RARS – arginyl-tRNA synthetase, Homo sapiens

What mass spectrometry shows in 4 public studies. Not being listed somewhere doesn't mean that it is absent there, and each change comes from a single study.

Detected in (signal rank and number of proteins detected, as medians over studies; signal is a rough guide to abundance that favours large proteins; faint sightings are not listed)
• NALM-6 cells: #300 of 8100 (1 study)
• brain microvascular endothelial cells: #300 of 4400 (2 studies, 290 to 310)
• ReN-derived astrocytes: #490 of 2300 (1 study)

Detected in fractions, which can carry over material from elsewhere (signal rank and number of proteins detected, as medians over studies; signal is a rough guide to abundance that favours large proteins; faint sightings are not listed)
• brain microvascular endothelial cells, extracellular vesicles: #190 of 2900 (1 study)